## Homo sapiens METTL25B Methyltransferase-like protein 25B

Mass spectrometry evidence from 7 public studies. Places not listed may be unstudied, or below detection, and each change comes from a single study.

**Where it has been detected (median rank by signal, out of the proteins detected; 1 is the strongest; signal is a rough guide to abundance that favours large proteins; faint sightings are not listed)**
- OPM-2 cells: rank 3000 of 8100 (1 study)
- LP-1 cells: rank 4300 of 8100 (1 study)
- Huh7 cells: rank 5900 of 11000 (1 study)
- trophectoderm-like cells: rank 5500 of 8600 (1 study)
- 1321N1 cells: rank 6400 of 11000 (1 study)

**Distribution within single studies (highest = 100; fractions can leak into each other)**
- HCC38 cells 100, SUM149PT cells 88, HCC1143 cells 77, T47D cells 71, down to MDA-MB-157 cells 52

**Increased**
- LIN28A overexpression vs empty vector [human K562 cells stably transduced with a lentiviral vector]: 1.3x (n=3)

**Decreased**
- DMAG-17 (3 days) vs untreated [proliferative early-passage human IMR90 lung fibroblasts]: 2x (n=3)
- 2% DMSO vs N2B27 medium without DMSO [human naive pluripotent stem cells differentiated in 2D culture toward trophectoderm]: 2x

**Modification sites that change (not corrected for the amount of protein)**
- K15 acetylation (Q96FB5): MS-275 (3 µM, 24 h) vs untreated [human HAP1 cells]: 5.1x higher (n=3)